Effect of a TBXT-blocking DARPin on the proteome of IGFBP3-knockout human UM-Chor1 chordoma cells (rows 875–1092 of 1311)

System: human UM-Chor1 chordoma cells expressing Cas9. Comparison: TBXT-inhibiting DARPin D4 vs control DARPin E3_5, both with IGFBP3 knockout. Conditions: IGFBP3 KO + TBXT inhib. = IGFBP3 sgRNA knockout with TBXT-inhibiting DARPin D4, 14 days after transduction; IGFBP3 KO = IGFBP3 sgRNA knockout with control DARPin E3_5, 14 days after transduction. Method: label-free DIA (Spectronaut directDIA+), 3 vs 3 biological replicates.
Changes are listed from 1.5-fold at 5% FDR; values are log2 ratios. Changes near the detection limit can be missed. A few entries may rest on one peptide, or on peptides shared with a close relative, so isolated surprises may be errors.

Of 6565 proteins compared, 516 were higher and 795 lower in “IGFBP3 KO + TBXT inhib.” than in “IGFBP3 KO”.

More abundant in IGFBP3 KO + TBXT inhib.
{"symbol": "FASTKD1", "protein": "FAST kinase domain-containing protein 1, mitochondrial", "log2 fold change": "+0.6"}
{"symbol": "MYH9", "protein": "Myosin-9", "log2 fold change": "+0.6"}
{"symbol": "NIPA1", "protein": "Magnesium transporter NIPA1", "log2 fold change": "+0.6"}
{"symbol": "IL17RA", "protein": "Interleukin-17 receptor A", "log2 fold change": "+0.6"}
{"symbol": "TSFM", "protein": "Elongation factor Ts, mitochondrial", "log2 fold change": "+0.6"}
{"symbol": "TIMM17A", "protein": "Mitochondrial import inner membrane translocase subunit Tim17-A", "log2 fold change": "+0.6"}
{"symbol": "MDH2", "protein": "Malate dehydrogenase, mitochondrial", "log2 fold change": "+0.6"}
{"symbol": "TIMM44", "protein": "Mitochondrial import inner membrane translocase subunit TIM44", "log2 fold change": "+0.6"}
{"symbol": "LPCAT2", "protein": "Lysophosphatidylcholine acyltransferase 2", "log2 fold change": "+0.6"}
{"symbol": "GID4", "protein": "Glucose-induced degradation protein 4 homolog", "log2 fold change": "+0.6"}
{"symbol": "SRP9", "protein": "Signal recognition particle 9 kDa protein", "log2 fold change": "+0.6"}
{"symbol": "PLIN3", "protein": "Perilipin-3", "log2 fold change": "+0.6"}
{"symbol": "CLPP", "protein": "ATP-dependent Clp protease proteolytic subunit, mitochondrial", "log2 fold change": "+0.6"}
{"symbol": "TENT4B", "protein": "Terminal nucleotidyltransferase 4B", "log2 fold change": "+0.6"}
{"symbol": "CLPB", "protein": "Mitochondrial disaggregase", "log2 fold change": "+0.6"}
{"symbol": "NTPCR", "protein": "Cancer-related nucleoside-triphosphatase", "log2 fold change": "+0.6"}
{"symbol": "CDKN2AIP", "protein": "CDKN2A-interacting protein", "log2 fold change": "+0.6"}
{"symbol": "LSG1", "protein": "Large subunit GTPase 1 homolog", "log2 fold change": "+0.6"}
{"symbol": "AEN", "protein": "Apoptosis-enhancing nuclease", "log2 fold change": "+0.6"}
{"symbol": "ATP5IF1", "protein": "ATPase inhibitor, mitochondrial", "log2 fold change": "+0.6"}
{"symbol": "ACOT13", "protein": "Acyl-coenzyme A thioesterase 13", "log2 fold change": "+0.6"}
{"symbol": "MAP1B", "protein": "Microtubule-associated protein 1B", "log2 fold change": "+0.6"}
{"symbol": "ATP6AP1", "protein": "V-type proton ATPase subunit S1", "log2 fold change": "+0.6"}
{"symbol": "IGFBP7", "protein": "Insulin-like growth factor-binding protein 7", "log2 fold change": "+0.6"}
{"symbol": "RNF5", "protein": "E3 ubiquitin-protein ligase RNF5", "log2 fold change": "+0.6"}
{"symbol": "ATPAF2", "protein": "ATP synthase mitochondrial F1 complex assembly factor 2", "log2 fold change": "+0.6"}
{"symbol": "COIL", "protein": "Coilin", "log2 fold change": "+0.6"}
{"symbol": "ENSEMBL:ENSBTAP00000032840", "protein": "taurus) similar to apolipoprotein B, partial", "log2 fold change": "+0.6"}
{"symbol": "C18orf32", "protein": "UPF0729 protein C18orf32", "log2 fold change": "+0.6"}
{"symbol": "COQ6", "protein": "Ubiquinone biosynthesis monooxygenase COQ6, mitochondrial", "log2 fold change": "+0.6"}
{"symbol": "COL6A1", "protein": "Collagen alpha-1(VI) chain", "log2 fold change": "+0.6"}
{"symbol": "CLCC1", "protein": "Chloride channel CLIC-like protein 1", "log2 fold change": "+0.6"}
{"symbol": "NDRG3", "protein": "Protein NDRG3", "log2 fold change": "+0.6"}
{"symbol": "SLC39A14", "protein": "Metal cation symporter ZIP14", "log2 fold change": "+0.6"}
{"symbol": "MREG", "protein": "Melanoregulin", "log2 fold change": "+0.6"}
{"symbol": "FITM2", "protein": "Acyl-coenzyme A diphosphatase FITM2", "log2 fold change": "+0.6"}
{"symbol": "PDP1", "protein": "[Pyruvate dehydrogenase [acetyl-transferring]]-phosphatase 1, mitochondrial", "log2 fold change": "+0.6"}
{"symbol": "REEP5", "protein": "Receptor expression-enhancing protein 5", "log2 fold change": "+0.6"}
{"symbol": "ALKBH7", "protein": "Alpha-ketoglutarate-dependent dioxygenase alkB homolog 7, mitochondrial", "log2 fold change": "+0.6"}
{"symbol": "TMCO1", "protein": "Calcium load-activated calcium channel", "log2 fold change": "+0.6"}
{"symbol": "PWP2", "protein": "Periodic tryptophan protein 2 homolog", "log2 fold change": "+0.6"}
{"symbol": "GPR155", "protein": "Lysosomal cholesterol signaling protein", "log2 fold change": "+0.6"}
{"symbol": "HSPE1", "protein": "10 kDa heat shock protein, mitochondrial", "log2 fold change": "+0.6"}
{"symbol": "MRM3", "protein": "rRNA methyltransferase 3, mitochondrial", "log2 fold change": "+0.6"}
{"symbol": "VMA12", "protein": "Vacuolar ATPase assembly protein VMA12", "log2 fold change": "+0.6"}
{"symbol": "TBC1D23", "protein": "TBC1 domain family member 23", "log2 fold change": "+0.6"}
{"symbol": "BLTP2", "protein": "Bridge-like lipid transfer protein family member 2", "log2 fold change": "+0.6"}
{"symbol": "C2CD2", "protein": "C2 domain-containing protein 2", "log2 fold change": "+0.6"}
{"symbol": "HIGD1A", "protein": "HIG1 domain family member 1A, mitochondrial", "log2 fold change": "+0.6"}
{"symbol": "C1GALT1C1", "protein": "C1GALT1-specific chaperone 1", "log2 fold change": "+0.6"}
{"symbol": "KLHDC4", "protein": "Kelch domain-containing protein 4", "log2 fold change": "+0.6"}
{"symbol": "ZGPAT", "protein": "Zinc finger CCCH-type with G patch domain-containing protein", "log2 fold change": "+0.6"}
{"symbol": "MICU1", "protein": "Calcium uptake protein 1, mitochondrial", "log2 fold change": "+0.6"}
{"symbol": "FEM1B", "protein": "Protein fem-1 homolog B", "log2 fold change": "+0.6"}
{"symbol": "RPF2", "protein": "Ribosome production factor 2 homolog", "log2 fold change": "+0.6"}
{"symbol": "ATAD3B", "protein": "ATPase family AAA domain-containing protein 3B", "log2 fold change": "+0.6"}
{"symbol": "CSGALNACT2", "protein": "Chondroitin sulfate N-acetylgalactosaminyltransferase 2", "log2 fold change": "+0.6"}
{"symbol": "AKT1S1", "protein": "Proline-rich AKT1 substrate 1", "log2 fold change": "+0.6"}
{"symbol": "MCU", "protein": "Calcium uniporter protein, mitochondrial", "log2 fold change": "+0.6"}
{"symbol": "OPA1", "protein": "Dynamin-like GTPase OPA1, mitochondrial", "log2 fold change": "+0.6"}
{"symbol": "LRRC8E", "protein": "Volume-regulated anion channel subunit LRRC8E", "log2 fold change": "+0.6"}
{"symbol": "ABHD17B", "protein": "Alpha/beta hydrolase domain-containing protein 17B", "log2 fold change": "+0.6"}
{"symbol": "FHOD1", "protein": "FH1/FH2 domain-containing protein 1", "log2 fold change": "+0.6"}
{"symbol": "AUP1", "protein": "Lipid droplet-regulating VLDL assembly factor AUP1", "log2 fold change": "+0.6"}
{"symbol": "ME2", "protein": "NAD-dependent malic enzyme, mitochondrial", "log2 fold change": "+0.6"}
{"symbol": "SLC25A3", "protein": "Solute carrier family 25 member 3", "log2 fold change": "+0.6"}
{"symbol": "GCC1", "protein": "GRIP and coiled-coil domain-containing protein 1", "log2 fold change": "+0.6"}
{"symbol": "GNL3", "protein": "Guanine nucleotide-binding protein-like 3", "log2 fold change": "+0.6"}
{"symbol": "PHB1", "protein": "Prohibitin 1", "log2 fold change": "+0.6"}
{"symbol": "MYO5A", "protein": "Unconventional myosin-Va", "log2 fold change": "+0.6"}
{"symbol": "PLEKHM1", "protein": "Pleckstrin homology domain-containing family M member 1", "log2 fold change": "+0.6"}
{"symbol": "CCDC127", "protein": "Coiled-coil domain-containing protein 127", "log2 fold change": "+0.6"}
{"symbol": "ATP11C", "protein": "Phospholipid-transporting ATPase IG", "log2 fold change": "+0.6"}
{"symbol": "WDR55", "protein": "WD repeat-containing protein 55", "log2 fold change": "+0.6"}
{"symbol": "RMDN3", "protein": "Regulator of microtubule dynamics protein 3", "log2 fold change": "+0.6"}
{"symbol": "DDX54", "protein": "ATP-dependent RNA helicase DDX54", "log2 fold change": "+0.6"}
{"symbol": "TTC7A", "protein": "Tetratricopeptide repeat protein 7A", "log2 fold change": "+0.6"}
{"symbol": "MMAB", "protein": "Corrinoid adenosyltransferase MMAB", "log2 fold change": "+0.6"}
{"symbol": "ATP6AP2", "protein": "Renin receptor", "log2 fold change": "+0.6"}
{"symbol": "MALSU1", "protein": "Mitochondrial assembly of ribosomal large subunit protein 1", "log2 fold change": "+0.6"}
{"symbol": "TSR3", "protein": "18S rRNA aminocarboxypropyltransferase", "log2 fold change": "+0.6"}
{"symbol": "LONP1", "protein": "Lon protease homolog, mitochondrial", "log2 fold change": "+0.6"}
{"symbol": "HDHD5", "protein": "Haloacid dehalogenase-like hydrolase domain-containing 5", "log2 fold change": "+0.6"}
{"symbol": "SDHAF1", "protein": "Succinate dehydrogenase assembly factor 1, mitochondrial", "log2 fold change": "+0.6"}
{"symbol": "COX7A2L", "protein": "Cytochrome c oxidase subunit 7A2-like, mitochondrial", "log2 fold change": "+0.6"}
{"symbol": "ABCC4", "protein": "ATP-binding cassette sub-family C member 4", "log2 fold change": "+0.6"}
{"symbol": "STX18", "protein": "Syntaxin-18", "log2 fold change": "+0.6"}
{"symbol": "PPP1R18", "protein": "Phostensin", "log2 fold change": "+0.6"}
{"symbol": "HEMK2", "protein": "Methyltransferase HEMK2", "log2 fold change": "+0.6"}
{"symbol": "COX11", "protein": "Cytochrome c oxidase assembly protein COX11, mitochondrial", "log2 fold change": "+0.6"}
{"symbol": "TMA16", "protein": "Translation machinery-associated protein 16", "log2 fold change": "+0.6"}
{"symbol": "IMMT", "protein": "MICOS complex subunit MIC60", "log2 fold change": "+0.6"}
{"symbol": "SOAT1", "protein": "Sterol O-acyltransferase 1", "log2 fold change": "+0.6"}
{"symbol": "DDX24", "protein": "ATP-dependent RNA helicase DDX24", "log2 fold change": "+0.6"}
{"symbol": "RAD23B", "protein": "UV excision repair protein RAD23 homolog B", "log2 fold change": "+0.6"}
{"symbol": "ELOB", "protein": "Elongin-B", "log2 fold change": "+0.6"}
{"symbol": "ATP5ME", "protein": "ATP synthase F(0) complex subunit e, mitochondrial", "log2 fold change": "+0.6"}
{"symbol": "TRIP12", "protein": "E3 ubiquitin-protein ligase TRIP12", "log2 fold change": "+0.6"}
{"symbol": "CALB2", "protein": "Calretinin", "log2 fold change": "+0.6"}
{"symbol": "SYTL2", "protein": "Synaptotagmin-like protein 2", "log2 fold change": "+0.6"}
{"symbol": "NOL8", "protein": "Nucleolar protein 8", "log2 fold change": "+0.6"}
{"symbol": "ACOX3", "protein": "Peroxisomal acyl-coenzyme A oxidase 3", "log2 fold change": "+0.6"}
{"symbol": "MPV17", "protein": "Mitochondrial inner membrane protein Mpv17", "log2 fold change": "+0.6"}
{"symbol": "SUMO1", "protein": "Small ubiquitin-related modifier 1", "log2 fold change": "+0.6"}
{"symbol": "TPP1", "protein": "Tripeptidyl-peptidase 1", "log2 fold change": "+0.6"}
{"symbol": "SSH2", "protein": "Protein phosphatase Slingshot homolog 2", "log2 fold change": "+0.6"}
{"symbol": "RALA", "protein": "Ras-related protein Ral-A", "log2 fold change": "+0.6"}

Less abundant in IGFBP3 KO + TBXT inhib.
{"gene": "POLA2", "protein name": "DNA polymerase alpha subunit B", "log2 fold change": -0.9}
{"gene": "NINJ1", "protein name": "Ninjurin-1", "log2 fold change": -0.9}
{"gene": "SIPA1", "protein name": "Signal-induced proliferation-associated protein 1", "log2 fold change": -0.9}
{"gene": "ASRGL1", "protein name": "Isoaspartyl peptidase/L-asparaginase", "log2 fold change": -0.9}
{"gene": "ABCB6", "protein name": "ATP-binding cassette sub-family B member 6", "log2 fold change": -0.9}
{"gene": "HOMER2", "protein name": "Homer protein homolog 2", "log2 fold change": -0.9}
{"gene": "SLC37A4", "protein name": "Glucose-6-phosphate exchanger SLC37A4", "log2 fold change": -0.9}
{"gene": "DTX2", "protein name": "Probable E3 ubiquitin-protein ligase DTX2", "log2 fold change": -0.9}
{"gene": "GNAI1", "protein name": "Guanine nucleotide-binding protein G(i) subunit alpha-1", "log2 fold change": -0.9}
{"gene": "SCARF2", "protein name": "Scavenger receptor class F member 2", "log2 fold change": -0.9}
{"gene": "LGALS8", "protein name": "Galectin-8", "log2 fold change": -0.9}
{"gene": "RPS6KA1", "protein name": "Ribosomal protein S6 kinase alpha-1", "log2 fold change": -0.9}
{"gene": "PRXL2B", "protein name": "Prostamide/prostaglandin F synthase", "log2 fold change": -0.9}
{"gene": "PLCD4", "protein name": "1-phosphatidylinositol 4,5-bisphosphate phosphodiesterase delta-4", "log2 fold change": -0.9}
{"gene": "MALT1", "protein name": "Mucosa-associated lymphoid tissue lymphoma translocation protein 1", "log2 fold change": -0.9}
{"gene": "CTSC", "protein name": "Dipeptidyl peptidase 1", "log2 fold change": -0.9}
{"gene": "PFKFB3", "protein name": "6-phosphofructo-2-kinase/fructose-2,6-bisphosphatase 3", "log2 fold change": -0.9}
{"gene": "EPS8L2", "protein name": "Epidermal growth factor receptor kinase substrate 8-like protein 2", "log2 fold change": -0.9}
{"gene": "GMPPB", "protein name": "Mannose-1-phosphate guanylyltransferase catalytic subunit beta", "log2 fold change": -0.9}
{"gene": "LMO7", "protein name": "LIM domain only protein 7", "log2 fold change": -0.9}
{"gene": "ARHGAP23", "protein name": "Rho GTPase-activating protein 23", "log2 fold change": -0.9}
{"gene": "CHST3", "protein name": "Carbohydrate sulfotransferase 3", "log2 fold change": -0.9}
{"gene": "SHFL", "protein name": "Shiftless antiviral inhibitor of ribosomal frameshifting protein", "log2 fold change": -0.9}
{"gene": "NFAT5", "protein name": "Nuclear factor of activated T-cells 5", "log2 fold change": -0.9}
{"gene": "SELENOH", "protein name": "Selenoprotein H", "log2 fold change": -0.9}
{"gene": "PLPP2", "protein name": "Phospholipid phosphatase 2", "log2 fold change": -0.9}
{"gene": "TMED3", "protein name": "Transmembrane emp24 domain-containing protein 3", "log2 fold change": -0.9}
{"gene": "MYO9B", "protein name": "Unconventional myosin-IXb", "log2 fold change": -0.9}
{"gene": "CLMN", "protein name": "Calmin", "log2 fold change": -0.9}
{"gene": "GGCX", "protein name": "Vitamin K-dependent gamma-carboxylase", "log2 fold change": -0.9}
{"gene": "STK4", "protein name": "Serine/threonine-protein kinase 4", "log2 fold change": -0.9}
{"gene": "ITGB2", "protein name": "Integrin beta-2", "log2 fold change": -0.9}
{"gene": "SCML2", "protein name": "Sex comb on midleg-like protein 2", "log2 fold change": -0.9}
{"gene": "SLC7A6OS", "protein name": "Probable RNA polymerase II nuclear localization protein SLC7A6OS", "log2 fold change": -0.9}
{"gene": "ZNF385A", "protein name": "Zinc finger protein 385A", "log2 fold change": -0.9}
{"gene": "NUDT18", "protein name": "8-oxo-dGDP phosphatase NUDT18", "log2 fold change": -0.9}
{"gene": "NUDT15", "protein name": "Nucleotide triphosphate diphosphatase NUDT15", "log2 fold change": -0.9}
{"gene": "SPPL2A", "protein name": "Signal peptide peptidase-like 2A", "log2 fold change": -0.9}
{"gene": "SLC35F5", "protein name": "Solute carrier family 35 member F5", "log2 fold change": -0.9}
{"gene": "THOC6", "protein name": "THO complex subunit 6", "log2 fold change": -0.9}
{"gene": "H2AZ1/H2AZ2", "protein name": "Histone H2A.Z", "log2 fold change": -0.9}
{"gene": "NEURL4", "protein name": "Neuralized-like protein 4", "log2 fold change": -0.9}
{"gene": "ANKS1A", "protein name": "Ankyrin repeat and SAM domain-containing protein 1A", "log2 fold change": -0.9}
{"gene": "FBXO6", "protein name": "F-box only protein 6", "log2 fold change": -0.9}
{"gene": "PLCG2", "protein name": "1-phosphatidylinositol 4,5-bisphosphate phosphodiesterase gamma-2", "log2 fold change": -0.8}
{"gene": "APOBEC3C", "protein name": "DNA dC->dU-editing enzyme APOBEC-3C", "log2 fold change": -0.8}
{"gene": "KCTD21", "protein name": "BTB/POZ domain-containing protein KCTD21", "log2 fold change": -0.8}
{"gene": "POGLUT3", "protein name": "Protein O-glucosyltransferase 3", "log2 fold change": -0.8}
{"gene": "DVL2", "protein name": "Segment polarity protein dishevelled homolog DVL-2", "log2 fold change": -0.8}
{"gene": "ZFYVE21", "protein name": "Zinc finger FYVE domain-containing protein 21", "log2 fold change": -0.8}
{"gene": "HMGB3", "protein name": "High mobility group protein B3", "log2 fold change": -0.8}
{"gene": "ADD3", "protein name": "Gamma-adducin", "log2 fold change": -0.8}
{"gene": "GAA", "protein name": "Lysosomal alpha-glucosidase", "log2 fold change": -0.8}
{"gene": "PFKFB2", "protein name": "6-phosphofructo-2-kinase/fructose-2,6-bisphosphatase 2", "log2 fold change": -0.8}
{"gene": "PALLD", "protein name": "Palladin", "log2 fold change": -0.8}
{"gene": "PNPLA2", "protein name": "Patatin-like phospholipase domain-containing protein 2", "log2 fold change": -0.8}
{"gene": "NARS2", "protein name": "Asparaginyl-tRNA synthetase", "log2 fold change": -0.8}
{"gene": "CDK2", "protein name": "Cyclin-dependent kinase 2", "log2 fold change": -0.8}
{"gene": "PSPH", "protein name": "Phosphoserine phosphatase", "log2 fold change": -0.8}
{"gene": "UGDH", "protein name": "UDP-glucose 6-dehydrogenase", "log2 fold change": -0.8}
{"gene": "PPP1R13L", "protein name": "RelA-associated inhibitor", "log2 fold change": -0.8}
{"gene": "PLEKHG3", "protein name": "Pleckstrin homology domain-containing family G member 3", "log2 fold change": -0.8}
{"gene": "WARS1", "protein name": "Tryptophan--tRNA ligase, cytoplasmic", "log2 fold change": -0.8}
{"gene": "NHERF2", "protein name": "Na(+)/H(+) exchange regulatory cofactor NHE-RF2", "log2 fold change": -0.8}
{"gene": "EPHA2", "protein name": "Ephrin type-A receptor 2", "log2 fold change": -0.8}
{"gene": "PHLDA3", "protein name": "Pleckstrin homology-like domain family A member 3", "log2 fold change": -0.8}
{"gene": "ANO8", "protein name": "Anoctamin-8", "log2 fold change": -0.8}
{"gene": "NBR1", "protein name": "Next to BRCA1 gene 1 protein", "log2 fold change": -0.8}
{"gene": "DOCK5", "protein name": "Dedicator of cytokinesis protein 5", "log2 fold change": -0.8}
{"gene": "HMGN2", "protein name": "Non-histone chromosomal protein HMG-17", "log2 fold change": -0.8}
{"gene": "CSNK1E", "protein name": "Casein kinase I isoform epsilon", "log2 fold change": -0.8}
{"gene": "TAGLN2", "protein name": "Transgelin-2", "log2 fold change": -0.8}
{"gene": "KCNN4", "protein name": "Intermediate conductance calcium-activated potassium channel protein 4", "log2 fold change": -0.8}
{"gene": "PLD3", "protein name": "5'-3' exonuclease PLD3", "log2 fold change": -0.8}
{"gene": "KCT2", "protein name": "Keratinocyte-associated transmembrane protein 2", "log2 fold change": -0.8}
{"gene": "SPOCK1", "protein name": "Testican-1", "log2 fold change": -0.8}
{"gene": "SESTD1", "protein name": "SEC14 domain and spectrin repeat-containing protein 1", "log2 fold change": -0.8}
{"gene": "GFOD1", "protein name": "Glucose-fructose oxidoreductase domain-containing protein 1", "log2 fold change": -0.8}
{"gene": "IFIT5", "protein name": "Interferon-induced protein with tetratricopeptide repeats 5", "log2 fold change": -0.8}
{"gene": "CADM4", "protein name": "Cell adhesion molecule 4", "log2 fold change": -0.8}
{"gene": "PPP2CA", "protein name": "Serine/threonine-protein phosphatase 2A catalytic subunit alpha isoform", "log2 fold change": -0.8}
{"gene": "RFC2", "protein name": "Replication factor C subunit 2", "log2 fold change": -0.8}
{"gene": "AGFG2", "protein name": "Arf-GAP domain and FG repeat-containing protein 2", "log2 fold change": -0.8}
{"gene": "LLGL2", "protein name": "LLGL scribble cell polarity complex component 2", "log2 fold change": -0.8}
{"gene": "ZNF384", "protein name": "Zinc finger protein 384", "log2 fold change": -0.8}
{"gene": "SNRPD3", "protein name": "Small nuclear ribonucleoprotein Sm D3", "log2 fold change": -0.8}
{"gene": "TICRR", "protein name": "Treslin", "log2 fold change": -0.8}
{"gene": "BMI1", "protein name": "Polycomb complex protein BMI-1", "log2 fold change": -0.8}
{"gene": "RABGGTA", "protein name": "Geranylgeranyl transferase type-2 subunit alpha", "log2 fold change": -0.8}
{"gene": "TONSL", "protein name": "Tonsoku-like protein", "log2 fold change": -0.8}
{"gene": "SLC1A4", "protein name": "Neutral amino acid transporter A", "log2 fold change": -0.8}
{"gene": "DSTN", "protein name": "Destrin", "log2 fold change": -0.8}
{"gene": "EEF1AKMT2", "protein name": "EEF1A lysine methyltransferase 2", "log2 fold change": -0.8}
{"gene": "DLG5", "protein name": "Disks large homolog 5", "log2 fold change": -0.8}
{"gene": "ZNF22", "protein name": "Zinc finger protein 22", "log2 fold change": -0.8}
{"gene": "CBX1", "protein name": "Chromobox protein homolog 1", "log2 fold change": -0.8}
{"gene": "TRIM5", "protein name": "Tripartite motif-containing protein 5", "log2 fold change": -0.8}
{"gene": "PLD1", "protein name": "Phospholipase D1", "log2 fold change": -0.8}
{"gene": "TRIM28", "protein name": "Transcription intermediary factor 1-beta", "log2 fold change": -0.8}
{"gene": "BSCL2", "protein name": "Seipin", "log2 fold change": -0.8}
{"gene": "SMTN", "protein name": "Smoothelin", "log2 fold change": -0.8}
{"gene": "ALS2CL", "protein name": "ALS2 C-terminal-like protein", "log2 fold change": -0.8}
{"gene": "PHKA2", "protein name": "Phosphorylase b kinase regulatory subunit alpha, liver isoform", "log2 fold change": -0.8}
{"gene": "KIAA0513", "protein name": "Uncharacterized protein KIAA0513", "log2 fold change": -0.8}
{"gene": "MAGED2", "protein name": "Melanoma-associated antigen D2", "log2 fold change": -0.8}
{"gene": "EHD4", "protein name": "EH domain-containing protein 4", "log2 fold change": -0.8}
{"gene": "VPS26B", "protein name": "Vacuolar protein sorting-associated protein 26B", "log2 fold change": -0.8}
{"gene": "H1-4", "protein name": "Histone H1.4", "log2 fold change": -0.8}
{"gene": "CASP8", "protein name": "Caspase-8", "log2 fold change": -0.8}
{"gene": "DDX60", "protein name": "Probable ATP-dependent RNA helicase DDX60", "log2 fold change": -0.8}
{"gene": "RBM19", "protein name": "Probable RNA-binding protein 19", "log2 fold change": -0.8}